Title: Nuclear protein MDM1 (MDM1), Homo sapiens

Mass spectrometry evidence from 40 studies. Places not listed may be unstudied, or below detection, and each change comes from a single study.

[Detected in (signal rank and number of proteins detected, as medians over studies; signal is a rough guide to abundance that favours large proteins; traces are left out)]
• lung airway cells; no. 42 of 1500 (1 study)
• bronchial epithelial cells; no. 650 of 3700 (1 study)
• nasal epithelium ALI culture; no. 870 of 4300 (1 study)
• nasal epithelium ALI culture (Homo sapiens with Severe acute respiratory syndrome coronavirus 2); no. 870 of 4300 (1 study)
• air-liquid interface bronchial epithelial cultures (Homo sapiens with Rhinovirus C); no. 880 of 1900 (1 study)
• bronchoalveolar lavage fluid; no. 2300 of 4600 (1 study)
• peripheral blood mononuclear cells; no. 3000 of 6100 (4 studies, 2000 to 3700)
• CD4+ T cells; no. 3700 of 7700 (1 study)
• ovarian tumor; no. 4100 of 8900 (1 study)
• iPSC-derived retinal pigment epithelium; no. 3800 of 7600 (1 study)
• CD34+ hematopoietic stem/progenitor cells; no. 3700 of 7000 (1 study)
• CD4+CCR6+ T cells; no. 3300 of 5000 (1 study)
• sperm; no. 4100 of 6800 (2 studies, 3300 to 4800)
• skin tumor; no. 4200 of 6500 (1 study)
• AML cells; no. 4100 of 6000 (1 study)
• RC-K8 cells; no. 4700 of 7800 (1 study)
• Jurkat cells; no. 4900 of 7700 (1 study)
• KYSE-270 cells; no. 5100 of 8300 (1 study)
• MM.1S cells; no. 5700 of 8300 (1 study)

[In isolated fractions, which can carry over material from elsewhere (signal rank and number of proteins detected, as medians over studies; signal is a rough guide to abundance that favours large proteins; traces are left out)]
• KE-37 cells, centrosomes; no. 63 of 3000 (1 study)

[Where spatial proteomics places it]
• mitochondrion (UniProt gives nucleus and cytoplasm); NCI-H1975 cells, NCI-H2009 cells, NCI-H727 cells

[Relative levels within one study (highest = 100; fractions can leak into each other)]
• HCC1143 cells 100, CAL-51 cells 77, MCF7 cells 76, T47D cells 61, down to MDA-MB-157 cells 45

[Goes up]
• embryoid body differentiation vs undifferentiated stem cells — embryoid bodies differentiated from human H9 embryonic stem cells vs human H9 embryonic stem cells — 1.6-fold (n=3)
• polychromatophilic stage vs late basophilic stage — FACS-sorted erythroid cells from in vitro differentiation of human CD34+ hematopoietic stem and progenitor cells — 1.6-fold (n=4)
• MG132 vs DMSO in cysteine-free medium — human HEK293T cells — 1.8-fold (n=4)
• compound T (48 h) vs DMSO — human LNCaP cells — 1.5-fold (n=3)
• day 3 vs day 0 of neuronal induction, 2D culture — human ReNcell neural stem cells differentiated into neurons — 1.6-fold (n=2)
• day 8 vs day 0 of neuronal induction, 2D culture — human ReNcell neural stem cells differentiated into neurons — 1.7-fold (n=2)

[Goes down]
• EBV infection (2 days) vs uninfected — primary B cells isolated from human peripheral blood and cultured — 1.7-fold (n=3)
• EBV infection (4 days) vs uninfected — primary B cells isolated from human peripheral blood and cultured — 3.9-fold (n=3)
• EBV infection (7 days) vs uninfected — primary B cells isolated from human peripheral blood and cultured — 3.7-fold (n=3)
• EBV infection (14 days) vs uninfected — primary B cells isolated from human peripheral blood and cultured — 3.4-fold (n=3)
• EBV infection (28 days) vs uninfected — primary B cells isolated from human peripheral blood and cultured — 3.4-fold (n=3)
• STIL vs FOXJ1-negative epithelium — laser-microdissected epithelial cells from human fallopian tube lesions and high-grade serous carcinoma — 2.3-fold (n=8)
• day 10 of neuronal differentiation vs undifferentiated iPSCs — human KOLF2.1J iPSCs differentiated into neurons in culture — 2.6-fold (n=5)
• day 14 of neuronal differentiation vs undifferentiated iPSCs — human KOLF2.1J iPSCs differentiated into neurons in culture — 2-fold (n=5)
• day 18 vs day 0 of neuronal induction, 3D culture — human ReNcell neural stem cells differentiated into neurons — 1.4-fold (n=2)

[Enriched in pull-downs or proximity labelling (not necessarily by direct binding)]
• 1 µM XO44 probe vs no probe (DMSO only) — XO44 probe pull-downs from human MV4-11 cells — quantified only in Probe only (n=2)

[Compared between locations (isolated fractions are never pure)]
• FOXJ1-positive vs FOXJ1-negative epithelium — laser-microdissected epithelial cells from human fallopian tube lesions and high-grade serous carcinoma — 3.1-fold higher (n=25)

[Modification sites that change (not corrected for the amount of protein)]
• S263 phosphorylation (Q8TC05): cisplatin for 24 h vs untreated, V5-CT45 cells — human OVCAR5 ovarian cancer cells — quantified only in CT45 untreated (n=4)
• S314 phosphorylation (Q8TC05): DYRK1A(WT)-SFB overexpression vs parental — human RPE-1 retinal pigment epithelial cells — 1.8-fold lower (n=4)
• S314 phosphorylation (Q8TC05): kinase-dead DYRK1A(K188R)-SFB vs wild-type DYRK1A-SFB overexpression — human RPE-1 retinal pigment epithelial cells — 1.6-fold higher (n=4)
• S356 phosphorylation (Q8TC05): copanlisib plus subasumstat (24 h) vs vehicle control (24 h) — human pancreatic ductal adenocarcinoma cells — 1.9-fold higher (n=3)
• S584 phosphorylation (Q8TC05): 10% serum (10 min) vs untreated — human DLD-1 cells — 33-fold higher (n=4)
• S601 phosphorylation (Q8TC05): copanlisib plus subasumstat (24 h) vs vehicle control (24 h) — human pancreatic ductal adenocarcinoma cells — 1.5-fold higher (n=3)
• S631 phosphorylation (Q8TC05): GLP-1 (100 nM) vs buffer with 10 mM glucose — human pancreatic islets from an organ donor — 3.6-fold lower (n=4)
• S648 phosphorylation (Q8TC05): SCF (8 min) vs untreated — human skin-derived mast cells cultured from skin — 1.9-fold lower (n=3)
• S648 phosphorylation (Q8TC05): SCF (8 min) vs untreated — human skin-derived mast cells cultured from foreskin tissue — 1.9-fold lower (n=3)